**Effect of a brief amphotericin B exposure on the proteome of a drug-sensitive Candida auris isolate**

Amphotericin B is a polyene antifungal that binds ergosterol in the fungal plasma membrane, disrupting membrane integrity. Here a drug-sensitive clinical isolate of Candida auris was grown in buffered RPMI medium and exposed to 0.5 µg/ml amphotericin B for 2 hours. Its whole-cell proteome was then compared with that of untreated cells.

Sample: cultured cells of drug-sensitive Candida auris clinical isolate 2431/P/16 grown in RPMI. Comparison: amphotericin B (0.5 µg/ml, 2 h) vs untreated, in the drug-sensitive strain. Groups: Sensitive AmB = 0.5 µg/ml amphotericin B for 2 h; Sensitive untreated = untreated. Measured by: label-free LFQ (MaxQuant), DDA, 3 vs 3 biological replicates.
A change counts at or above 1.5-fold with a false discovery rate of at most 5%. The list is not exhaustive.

Of 3454 proteins tested, 119 were higher and 106 lower in “Sensitive AmB” than in “Sensitive untreated”.

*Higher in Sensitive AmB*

| gene | accession | protein name | fold | consistent replicates |
| --- | --- | --- | --- | --- |
| B9J08_001552 | A0A2H0ZYT7 | Arrestin_N domain-containing protein | 170-fold | 3/3 |
| B9J08_004378 | A0A2H0ZIS4 | Uncharacterized protein | 7.3-fold | 3/3 |
| B9J08_004798 | A0A2H0ZGL3 | Ornithine carbamoyltransferase | 5.6-fold | 3/3 |
| B9J08_002373 | A0A2H0ZVA1 | Uncharacterized protein | 3.6-fold | 3/3 |
| B9J08_001329 | A0A2H0ZZG5 | CCHC-type domain-containing protein | 3.6-fold | 3/3 |
| B9J08_004920 | A0A2H0ZC54 | ANK_REP_REGION domain-containing protein | 3.1-fold | 3/3 |
| B9J08_004984 | A0A2H0ZCD2 | Uncharacterized protein | 3-fold | 3/3 |
| B9J08_004561 | A0A2H0ZFX0 | Glutamine synthetase | 2.8-fold | 3/3 |
| B9J08_001847 | A0A2H0ZZQ6 | Cytochrome b5 heme-binding domain-containing protein | 2.8-fold | 3/3 |
| B9J08_000740 | A0A2H1A5U7 | Glutamate dehydrogenase | 2.8-fold | 3/3 |
| B9J08_005397 | A0A2H0ZDJ1 | Cytosine deaminase | 2.8-fold | 3/3 |
| B9J08_003805 | A0A2H0ZPE9 | DUF866-domain-containing protein | 2.7-fold | 3/3 |
| B9J08_003627 | A0A2H0ZN28 | SHSP domain-containing protein | 2.6-fold | 3/3 |
| B9J08_002762 | A0A2H0ZKQ1 | Inositol-3-phosphate synthase | 2.6-fold | 3/3 |
| B9J08_000686 | A0A2H1A3Y8 | Citrulline--aspartate ligase | 2.6-fold | 3/3 |
| B9J08_001171 | A0A2H1A244 | PKS_ER domain-containing protein | 2.5-fold | 3/3 |
| B9J08_000484 | A0A2H1A811 | Glycine cleavage system H protein | 2.5-fold | 3/3 |
| B9J08_002264 | A0A2H0ZUX4 | 3-oxoacyl-[acyl-carrier-protein] synthase | 2.4-fold | 2/2 |
| B9J08_000223 | A0A2H1A7A8 | GTP-binding protein YchF | 2.4-fold | 3/3 |
| TIF6 | A0A2H1A808 | Eukaryotic translation initiation factor 6 | 2.4-fold | 3/3 |
| B9J08_001885 | A0A2H0ZQD9 | 60S ribosomal protein L22 | 2.3-fold | 3/3 |
| B9J08_000998 | A0A2H1A6K7 | 40S ribosomal protein S21 | 2.3-fold | 3/3 |
| B9J08_001485 | A0A2H0ZZ16 | Uncharacterized protein | 2.3-fold | 3/3 |
| B9J08_000587 | A0A2H1A3R2 | Profilin | 2.3-fold | 3/3 |
| B9J08_002835 | A0A2H0ZKT6 | Endoplasmic reticulum transmembrane protein | 2.3-fold | 3/3 |
| B9J08_002669 | A0A2H0ZKB0 | Phosphoenolpyruvate carboxykinase (ATP) | 2.2-fold | 3/3 |
| B9J08_001979 | A0A2H0ZW51 | DNA-directed RNA polymerases I, II, and III subunit RPABC3 | 2.2-fold | 3/3 |
| B9J08_003888 | A0A2H0ZNQ8 | Zinc finger CHCC-type domain-containing protein | 2.2-fold | 3/3 |
| B9J08_003722 | A0A2H0ZU36 | Homocitrate synthase | 2.1-fold | 3/3 |
| B9J08_003706 | A0A2H0ZN92 | Reverse transcriptase domain-containing protein | 2.1-fold | 3/3 |
| B9J08_001311 | A0A2H1A1M3 | Actin-depolymerizing factor 1 | 2.1-fold | 3/3 |
| B9J08_003554 | A0A2H0ZTG2 | Vps72/YL1 C-terminal domain-containing protein | 2.1-fold | 3/3 |
| B9J08_003014 | A0A2H0ZMA3 | SRP40_C domain-containing protein | 2-fold | 3/3 |
| B9J08_005371 | A0A2H0ZDH0 | Activator of Hsp90 ATPase AHSA1-like N-terminal domain-containing protein | 2-fold | 3/3 |
| B9J08_005129 | A0A2H0ZEH0 | Proteasome subunit alpha type-5 | 2-fold | 3/3 |
| AAH1 | A0A2H0ZCM6 | Adenine deaminase | 2-fold | 3/3 |
| B9J08_004781 | A0A2H0ZH73 | 3-isopropylmalate dehydratase | 2-fold | 3/3 |
| B9J08_004991 | A0A2H0ZCD8 | Uncharacterized protein | 1.9-fold | 3/3 |
| BNA1 | A0A2H0ZCQ0 | 3-hydroxyanthranilate 3,4-dioxygenase | 1.9-fold | 3/3 |
| B9J08_003973 | A0A2H0ZNZ4 | Uncharacterized protein | 1.9-fold | 3/3 |
| B9J08_003625 | A0A2H0ZN16 | Acyl carrier protein | 1.9-fold | 3/3 |
| B9J08_004838 | A0A2H0ZGQ1 | NAD(P)H:quinone oxidoreductase, type IV | 1.9-fold | 3/3 |
| B9J08_004169 | A0A2H0ZI79 | Uncharacterized protein | 1.9-fold | 3/3 |
| B9J08_002882 | A0A2H0ZKZ1 | Phosphatidylethanolamine-binding protein | 1.9-fold | 3/3 |
| B9J08_002184 | A0A2H0ZWN8 | Ubiquitin carboxyl-terminal hydrolase | 1.9-fold | 3/3 |
| B9J08_004208 | A0A2H0ZIA2 | Uncharacterized protein | 1.9-fold | 3/3 |
| B9J08_002639 | A0A2H0ZKB5 | NADH dehydrogenase [ubiquinone] 1 alpha subcomplex subunit | 1.8-fold | 3/3 |
| B9J08_001250 | A0A2H1A0W4 | ATP synthase subunit delta, mitochondrial | 1.8-fold | 3/3 |
| B9J08_003768 | A0A2H0ZNE0 | Methionine aminopeptidase | 1.8-fold | 3/3 |
| B9J08_005442 | A0A2H0ZDN6 | WD_REPEATS_REGION domain-containing protein | 1.8-fold | 3/3 |
| B9J08_000721 | A0A2H1A5S4 | DNA-directed RNA polymerase III subunit RPC5 | 1.8-fold | 3/3 |
| B9J08_000229 | A0A2H1A7C7 | 3-isopropylmalate dehydrogenase | 1.8-fold | 3/3 |
| B9J08_000131 | A0A2H1A817 | Uncharacterized protein | 1.8-fold | 3/3 |
| B9J08_000914 | A0A2H1A6A1 | Elongation factor 1-beta | 1.8-fold | 3/3 |
| B9J08_005177 | A0A2H0ZCY1 | Phosphoglycerate mutase-like protein | 1.8-fold | 3/3 |
| B9J08_005125 | A0A2H0ZDL2 | Rhodanese domain-containing protein | 1.8-fold | 3/3 |
| B9J08_001509 | A0A2H1A268 | Uncharacterized protein | 1.8-fold | 3/3 |
| B9J08_000483 | A0A2H1A3E8 | Heat shock protein SSA1 | 1.8-fold | 3/3 |
| B9J08_000143 | A0A2H1A743 | Cytochrome c oxidase subunit 4, mitochondrial | 1.7-fold | 3/3 |
| B9J08_003903 | A0A2H0ZUS6 | Uncharacterized protein | 1.7-fold | 3/3 |
| B9J08_000465 | A0A2H1A8X8 | Chorismate synthase | 1.7-fold | 3/3 |
| B9J08_002627 | A0A2H0ZKA4 | D-xylulose reductase | 1.7-fold | 3/3 |
| B9J08_002805 | A0A2H0ZKQ4 | ANK_REP_REGION domain-containing protein | 1.7-fold | 3/3 |
| B9J08_003078 | A0A2H0ZLI0 | Hypoxanthine-guanine phosphoribosyltransferase | 1.7-fold | 3/3 |
| B9J08_003406 | A0A2H0ZME1 | Ribosomal RNA-processing protein 40 | 1.7-fold | 3/3 |
| B9J08_000293 | A0A2H1A7I6 | Large ribosomal subunit protein mL40 | 1.7-fold | 3/3 |
| B9J08_000345 | A0A2H1A7P1 | 5-deoxynucleotidase | 1.7-fold | 3/3 |
| B9J08_000251 | A0A2H1A7F4 | aspartyl aminopeptidase | 1.6-fold | 3/3 |
| B9J08_000942 | A0A2H1A6F3 | Methyltransferase-like protein | 1.6-fold | 3/3 |
| B9J08_004350 | A0A2H0ZJU3 | Uncharacterized protein | 1.6-fold | 3/3 |
| B9J08_005387 | A0A2H0ZF57 | Eukaryotic translation initiation factor 5A | 1.6-fold | 3/3 |
| B9J08_000969 | A0A2H1A6G1 | Potassium/sodium efflux P-type ATPase, fungal-type | 1.6-fold | 3/3 |
| B9J08_004034 | A0A2H0ZPB3 | Uncharacterized protein | 1.6-fold | 3/3 |
| B9J08_000049 | A0A2H1A7U2 | Cell wall synthesis protein KRE9 | 1.6-fold | 3/3 |
| B9J08_004205 | A0A2H0ZIB4 | Endo/exonuclease/phosphatase domain-containing protein | 1.6-fold | 3/3 |
| B9J08_000013 | A0A2H1A6R7 | Dihydroxy-acid dehydratase, mitochondrial | 1.6-fold | 3/3 |
| B9J08_005360 | A0A2H0ZDF3 | AA_permease domain-containing protein | 1.6-fold | 3/3 |
| B9J08_000253 | A0A2H1A2W2 | DAO domain-containing protein | 1.6-fold | 3/3 |
| B9J08_005349 | A0A2H0ZF22 | ATP synthase subunit gamma | 1.6-fold | 3/3 |
| B9J08_000328 | A0A2H1A7L9 | Peptide chain release factor 1 | 1.6-fold | 3/3 |
| B9J08_004688 | A0A2H0ZHC5 | Uncharacterized protein | 1.6-fold | 3/3 |
| B9J08_005368 | A0A2H0ZDF7 | Chaperone DnaJ | 1.6-fold | 3/3 |
| B9J08_001502 | A0A2H1A250 | bVLRF1 domain-containing protein | 1.6-fold | 3/3 |
| B9J08_004433 | A0A2H0ZJ05 | Cytochrome b-c1 complex subunit 6, mitochondrial | 1.6-fold | 3/3 |
| B9J08_001277 | A0A2H1A1F2 | 2-isopropylmalate synthase | 1.6-fold | 3/3 |
| PRT1 | A0A2H0ZMH4 | Eukaryotic translation initiation factor 3 subunit B | 1.6-fold | 3/3 |
| B9J08_005338 | A0A2H0ZDC9 | WD_REPEATS_REGION domain-containing protein | 1.6-fold | 3/3 |
| B9J08_000809 | A0A2H1A4D9 | DUF1892 domain-containing protein | 1.6-fold | 3/3 |
| B9J08_003806 | A0A2H0ZPJ0 | Phosducin domain-containing protein | 1.6-fold | 3/3 |
| B9J08_000336 | A0A2H1A7M8 | Uncharacterized protein | 1.6-fold | 3/3 |
| B9J08_003431 | A0A2H0ZTB0 | Bola-like protein | 1.6-fold | 3/3 |
| B9J08_002152 | A0A2H0ZXK7 | Translationally-controlled tumor protein homolog | 1.6-fold | 3/3 |
| B9J08_000485 | A0A2H1A820 | V-SNARE coiled-coil homology domain-containing protein | 1.6-fold | 3/3 |
| B9J08_005184 | A0A2H0ZCY7 | Peptide hydrolase | 1.6-fold | 3/3 |
| B9J08_003619 | A0A2H0ZN41 | Mediator of RNA polymerase II transcription subunit 15 | 1.5-fold | 3/3 |
| B9J08_002207 | A0A2H0ZWP8 | Elongator complex protein 2 | 1.5-fold | 3/3 |
| B9J08_002537 | A0A2H0ZVT9 | Methyltransf_11 domain-containing protein | 1.5-fold | 3/3 |
| B9J08_000580 | A0A2H1A6A3 | Mss4-like protein | 1.5-fold | 3/3 |
| B9J08_004237 | A0A2H0ZIH6 | CS domain-containing protein | 1.5-fold | 3/3 |
| B9J08_004384 | A0A2H0ZIY1 | Pre-mRNA polyadenylation factor FIP1 | 1.5-fold | 3/3 |
| B9J08_000598 | A0A2H1A5D9 | Ubiquitin carboxyl-terminal hydrolase | 1.5-fold | 3/3 |
| B9J08_004163 | A0A2H0ZI94 | Mitochondrial glyco protein | 1.5-fold | 3/3 |
| B9J08_004227 | A0A2H0ZIG9 | Uncharacterized protein | 1.5-fold | 3/3 |
| B9J08_002775 | A0A2H0ZR53 | Uncharacterized protein | 1.5-fold | 3/3 |
| B9J08_002887 | A0A2H0ZKZ5 | Uncharacterized protein | 1.5-fold | 3/3 |
| B9J08_004800 | A0A2H0ZH50 | DNA-directed RNA polymerase III subunit RPC6 | 1.5-fold | 3/3 |
| B9J08_003374 | A0A2H0ZMA9 | Isocitrate lyase | 1.5-fold | 3/3 |
| B9J08_000075 | A0A2H1A2E4 | Inosine-5-monophosphate dehydrogenase | 1.5-fold | 3/3 |
| B9J08_004506 | A0A2H0ZGP0 | Protein PBDC1 homolog | 1.5-fold | 3/3 |
| B9J08_003569 | A0A2H0ZTC4 | Acetyltransferase | 1.5-fold | 3/3 |
| B9J08_003416 | A0A2H0ZMH0 | NADH-ubiquinone oxidoreductase 49 kDa subunit, mitochondrial | 1.5-fold | 3/3 |
| B9J08_001392 | A0A2H1A1T9 | Mitochondrial import inner membrane translocase subunit TIM10 | 1.5-fold | 3/3 |
| B9J08_000238 | A0A2H1A7D4 | Uncharacterized protein | 1.5-fold | 3/3 |
| B9J08_005432 | A0A2H0ZDM7 | Monothiol glutaredoxin-5, mitochondrial | 1.5-fold | 3/3 |
| B9J08_003821 | A0A2H0ZNP2 | Sof1-like protein domain-containing protein | 1.5-fold | 3/3 |
| B9J08_002142 | A0A2H0ZXJ1 | Peptidyl-prolyl cis-trans isomerase | 1.5-fold | 3/3 |
| MDE1 | A0A2H0ZY36 | Methylthioribulose-1-phosphate dehydratase | 1.5-fold | 3/3 |
| B9J08_003144 | A0A2H0ZML9 | F-box domain-containing protein | 1.5-fold | 3/3 |
| TIF34 | A0A2H0ZW31 | Eukaryotic translation initiation factor 3 subunit I | 1.5-fold | 3/3 |

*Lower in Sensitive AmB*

| gene name | accession | protein name | fold | consistent replicates |
| --- | --- | --- | --- | --- |
| B9J08_002130 | A0A2H0ZWH2 | Proline dehydrogenase | 43-fold | 3/3 |
| B9J08_001369 | A0A2H1A1R7 | L-ornithine N(5)-monooxygenase | 23-fold | 3/3 |
| B9J08_004176 | A0A2H0ZI77 | Triacylglycerol lipase | 15-fold | 3/3 |
| B9J08_000855 | A0A2H1A675 | Histone H1 | 11-fold | 2/2 |
| B9J08_000175 | A0A2H1A778 | Calcium-translocating P-type ATPase, PMCA-type | 5.2-fold | 3/3 |
| B9J08_001626 | A0A2H0ZXY9 | Transcription initiation factor TFIID subunit 2 | 4.9-fold | 3/3 |
| B9J08_005144 | A0A2H0ZCU5 | Histone H2A | 4.7-fold | 3/3 |
| B9J08_005135 | A0A2H0ZDM3 | 2,3-cyclic-nucleotide 3-phosphodiesterase | 3.9-fold | 2/2 |
| B9J08_003996 | A0A2H0ZP10 | Histone H2A | 3.9-fold | 3/3 |
| B9J08_001588 | A0A2H0ZXX8 | Cytochrome P450 | 3.9-fold | 3/3 |
| B9J08_004773 | A0A2H0ZGL7 | Fibronectin type-III domain-containing protein | 3.6-fold | 3/3 |
| B9J08_000563 | A0A2H1A583 | CobW C-terminal domain-containing protein | 3.5-fold | 3/3 |
| B9J08_002423 | A0A2H0ZVF7 | Sin3 binding protein | 3.5-fold | 3/3 |
| B9J08_001576 | A0A2H0ZXU3 | Phospholipase D | 2.9-fold | 3/3 |
| B9J08_003612 | A0A2H0ZMZ6 | Acyl-CoA desaturase | 2.9-fold | 3/3 |
| B9J08_003678 | A0A2H0ZN44 | Mitochondrial carrier protein | 2.8-fold | 3/3 |
| B9J08_002404 | A0A2H0ZVD4 | Probable electron transfer flavoprotein subunit beta | 2.7-fold | 3/3 |
| B9J08_001252 | A0A2H0ZZP6 | Sm domain-containing protein | 2.6-fold | 3/3 |
| B9J08_005437 | A0A2H0ZF98 | SCP domain-containing protein | 2.6-fold | 3/3 |
| B9J08_002449 | A0A2H0ZVI7 | GTP cyclohydrolase-2 | 2.6-fold | 3/3 |
| B9J08_001259 | A0A2H1A1F8 | Vacuolar protein sorting-associated protein 52 | 2.6-fold | 3/3 |
| B9J08_004848 | A0A2H0ZGR1 | ULP_PROTEASE domain-containing protein | 2.5-fold | 2/2 |
| B9J08_000135 | A0A2H1A736 | Pre-mRNA-splicing factor 18 | 2.5-fold | 2/2 |
| B9J08_003885 | A0A2H0ZNR7 | inositol phosphorylceramide mannosyltransferase | 2.4-fold | 2/2 |
| B9J08_005452 | A0A2H0ZDP6 | Uncharacterized protein | 2.3-fold | 3/3 |
| B9J08_000661 | A0A2H1A5J9 | HSF_DOMAIN domain-containing protein | 2.3-fold | 2/2 |
| B9J08_003676 | A0A2H0ZN61 | Transcription factor IWS1 | 2.2-fold | 3/3 |
| B9J08_002779 | A0A2H0ZKN7 | Ribosomal protein L14 | 2.2-fold | 3/3 |
| B9J08_005422 | A0A2H0ZDL9 | Protein-tyrosine-phosphatase | 2.2-fold | 3/3 |
| B9J08_005093 | A0A2H0ZCP2 | Sulfhydryl oxidase | 2.2-fold | 3/3 |
| B9J08_003331 | A0A2H0ZM87 | Ribosomal protein L16 | 2.1-fold | 3/3 |
| B9J08_005185 | A0A2H0ZCZ1 | J domain-containing protein | 2.1-fold | 3/3 |
| B9J08_000871 | A0A2H1A679 | Cysteine proteinase 1, mitochondrial | 2.1-fold | 3/3 |
| B9J08_003710 | A0A2H0ZN86 | Abscisic acid G-protein coupled receptor-like domain-containing protein | 2-fold | 2/2 |
| B9J08_004791 | A0A2H0ZGL5 | DNA_MISMATCH_REPAIR_2 domain-containing protein | 2-fold | 3/3 |
| B9J08_003255 | A0A2H0ZSL6 | Uncharacterized protein | 2-fold | 3/3 |
| B9J08_004460 | A0A2H0ZK82 | SH3 domain-containing protein | 2-fold | 3/3 |
| B9J08_004552 | A0A2H0ZFV6 | Type VII secretion-associated serine protease mycosin | 2-fold | 3/3 |
| B9J08_003242 | A0A2H0ZLX7 | DNA-directed RNA polymerase | 2-fold | 3/3 |
| B9J08_002073 | A0A2H0ZWC4 | Histone H4 | 2-fold | 3/3 |
| B9J08_003729 | A0A2H0ZNF2 | Uncharacterized protein | 1.9-fold | 3/3 |
| B9J08_004029 | A0A2H0ZUD2 | Protein kinase domain-containing protein | 1.9-fold | 3/3 |
| B9J08_003521 | A0A2H0ZMR4 | Peptide hydrolase | 1.9-fold | 3/3 |
| B9J08_002761 | A0A2H0ZKL3 | Chitinase | 1.9-fold | 3/3 |
| B9J08_003699 | A0A2H0ZTS7 | Uncharacterized protein | 1.9-fold | 3/3 |
| B9J08_001584 | A0A2H0ZXW2 | Mitochondrial cytochrome c oxidase assembly factor | 1.9-fold | 3/3 |
| B9J08_001422 | A0A2H0ZZ73 | Lipoyl synthase, mitochondrial | 1.8-fold | 3/3 |
| B9J08_004957 | A0A2H0ZE40 | Ca2+-dependent lipid-binding protein | 1.8-fold | 3/3 |
| B9J08_004650 | A0A2H0ZG87 | Mannosyltransferase | 1.8-fold | 3/3 |
| B9J08_002030 | A0A2H0ZXA1 | DNA mismatch repair protein | 1.8-fold | 3/3 |
| B9J08_000081 | A0A2H1A6Y3 | RRM domain-containing protein | 1.8-fold | 3/3 |
| B9J08_004278 | A0A2H0ZIL7 | UNC45-central domain-containing protein | 1.8-fold | 3/3 |
| B9J08_001278 | A0A2H1A1L1 | 60S ribosomal protein L16-B | 1.8-fold | 3/3 |
| B9J08_003027 | A0A2H0ZLF6 | Protein BIG1 | 1.8-fold | 3/3 |
| B9J08_002710 | A0A2H0ZKF7 | Uncharacterized protein | 1.8-fold | 3/3 |
| B9J08_000300 | A0A2H1A7K4 | Uncharacterized protein | 1.8-fold | 3/3 |
| B9J08_005109 | A0A2H0ZEG7 | Uncharacterized protein | 1.8-fold | 3/3 |
| B9J08_002082 | A0A2H0ZR41 | Uncharacterized protein | 1.8-fold | 3/3 |
| B9J08_004871 | A0A2H0ZGZ5 | Uncharacterized protein | 1.8-fold | 3/3 |
| B9J08_004692 | A0A2H0ZGA3 | Uncharacterized protein | 1.8-fold | 3/3 |
| B9J08_001887 | A0A2H0ZQI1 | 5-aminolevulinate synthase | 1.8-fold | 3/3 |
| B9J08_000482 | A0A2H1A816 | Sodium/calcium exchanger membrane region domain-containing protein | 1.8-fold | 3/3 |
| B9J08_004853 | A0A2H0ZGU6 | Structural maintenance of chromosomes protein | 1.7-fold | 3/3 |
| B9J08_004865 | A0A2H0ZGV3 | Uncharacterized protein | 1.7-fold | 3/3 |
| B9J08_001724 | A0A2H0ZPY9 | ABC transporter domain-containing protein | 1.7-fold | 3/3 |
| B9J08_001185 | A0A2H1A158 | Zinc/iron permease | 1.7-fold | 3/3 |
| B9J08_004025 | A0A2H0ZUQ6 | Transcription initiation factor IIE subunit beta | 1.7-fold | 3/3 |
| B9J08_003895 | A0A2H0ZVV9 | Endonuclease/exonuclease/phosphatase domain-containing protein | 1.7-fold | 3/3 |
| B9J08_000195 | A0A2H1A792 | Uncharacterized protein | 1.7-fold | 3/3 |
| B9J08_002501 | A0A2H0ZWK5 | Very-long-chain 3-oxoacyl-CoA reductase | 1.7-fold | 3/3 |
| B9J08_002166 | A0A2H0ZWL0 | AB hydrolase-1 domain-containing protein | 1.7-fold | 3/3 |
| B9J08_004031 | A0A2H0ZP65 | Uncharacterized protein | 1.7-fold | 3/3 |
| B9J08_003483 | A0A2H0ZMM0 | Uncharacterized protein | 1.7-fold | 3/3 |
| B9J08_004023 | A0A2H0ZP35 | Altered inheritance of mitochondria protein 21 | 1.7-fold | 3/3 |
| B9J08_001442 | A0A2H1A1Y6 | Signal recognition particle 54 kDa protein | 1.7-fold | 3/3 |
| B9J08_002213 | A0A2H0ZXZ2 | Cell division cycle protein 123 | 1.7-fold | 3/3 |
| B9J08_001811 | A0A2H0ZQ59 | Uncharacterized protein | 1.7-fold | 3/3 |
| B9J08_001827 | A0A2H0ZZM8 | Pyridoxal kinase | 1.7-fold | 3/3 |
| B9J08_005025 | A0A2H0ZCH4 | Major facilitator superfamily (MFS) profile domain-containing protein | 1.7-fold | 3/3 |
| B9J08_002971 | A0A2H0ZL82 | S5A_REDUCTASE domain-containing protein | 1.7-fold | 3/3 |
| B9J08_005498 | A0A2H0ZEZ1 | Alpha/beta hydrolase fold-3 domain-containing protein | 1.6-fold | 3/3 |
| B9J08_001027 | A0A2H1A6L3 | C2 NT-type domain-containing protein | 1.6-fold | 2/2 |
| B9J08_001014 | A0A2H1A6L8 | Mitochondrial import inner membrane translocase subunit TIM23 | 1.6-fold | 3/3 |
| B9J08_004851 | A0A2H0ZGS8 | MI domain-containing protein | 1.6-fold | 3/3 |
| B9J08_004373 | A0A2H0ZIU2 | Solute carrier family 66 member 3 | 1.6-fold | 3/3 |
| B9J08_000474 | A0A2H1A810 | Uncharacterized protein | 1.6-fold | 3/3 |
| B9J08_002035 | A0A2H0ZWA3 | Uncharacterized protein | 1.6-fold | 3/3 |
| MED8 | A0A2H0ZV80 | Mediator of RNA polymerase II transcription subunit 8 | 1.6-fold | 3/3 |
| B9J08_000674 | A0A2H1A5M0 | Metallophos domain-containing protein | 1.6-fold | 3/3 |
| B9J08_003173 | A0A2H0ZLS7 | Uncharacterized protein | 1.6-fold | 3/3 |
| B9J08_004729 | A0A2H0ZHC6 | Uncharacterized protein | 1.6-fold | 3/3 |
| B9J08_004869 | A0A2H0ZHY3 | Exocyst complex protein EXO70 | 1.6-fold | 3/3 |
| B9J08_005457 | A0A2H0ZDQ7 | Uncharacterized protein | 1.6-fold | 3/3 |
| B9J08_002434 | A0A2H0ZVI5 | Major facilitator superfamily (MFS) profile domain-containing protein | 1.6-fold | 3/3 |
| B9J08_000983 | A0A2H1A4V1 | MICOS complex subunit MIC10 | 1.6-fold | 3/3 |
| B9J08_000213 | A0A2H1A833 | dynamin GTPase | 1.5-fold | 3/3 |
| B9J08_004788 | A0A2H0ZGK2 | DUF2433 domain-containing protein | 1.5-fold | 3/3 |
| B9J08_000848 | A0A2H1A6Y5 | Peroxin-13 | 1.5-fold | 3/3 |
| B9J08_004192 | A0A2H0ZIA3 | NAD-specific glutamate dehydrogenase | 1.5-fold | 3/3 |
| B9J08_003152 | A0A2H0ZLP9 | Uncharacterized protein | 1.5-fold | 3/3 |
| B9J08_005310 | A0A2H0ZE72 | DNA_MISMATCH_REPAIR_2 domain-containing protein | 1.5-fold | 3/3 |
| B9J08_004388 | A0A2H0ZIT6 | PUM-HD domain-containing protein | 1.5-fold | 3/3 |
| B9J08_005216 | A0A2H0ZFY8 | MAP kinase kinase kinase | 1.5-fold | 3/3 |
| B9J08_003167 | A0A2H0ZMP0 | Aldehyde dehydrogenase domain-containing protein | 1.5-fold | 3/3 |
| B9J08_000566 | A0A2H1A5A6 | 3-ketodihydrosphingosine reductase TSC10 | 1.5-fold | 3/3 |
| B9J08_000335 | A0A2H1A315 | Small GTP-binding protein | 1.5-fold | 3/3 |

Enzymes of nitrogen and arginine metabolism rise with the drug, among them ornithine carbamoyltransferase, argininosuccinate synthase (citrulline–aspartate ligase), glutamine synthetase and glutamate dehydrogenase. An arrestin-domain protein goes from barely detectable to high. Proline dehydrogenase and the siderophore-biosynthesis enzyme L-ornithine N5-monooxygenase fall strongly, as do several histones; the histone drop after only 2 hours may partly reflect altered chromatin extraction from damaged cells.